# PC O-20:0_18:2

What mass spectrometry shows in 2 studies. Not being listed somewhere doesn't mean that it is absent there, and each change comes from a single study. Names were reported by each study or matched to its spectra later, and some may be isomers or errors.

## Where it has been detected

bone marrow myeloid cells (Mus musculus) [1 study]
blood plasma (Rattus norvegicus) [1 study]

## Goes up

high-fat diet vs low-fat control diet, before meal [blood plasma of rats fed a high-fat diet vs blood plasma of rats fed a low-fat control diet]: 2.4× (n=10)
high-fat diet vs low-fat control diet, after meal [blood plasma of rats fed a high-fat diet vs blood plasma of rats fed a low-fat control diet]: 2.3× (n=10)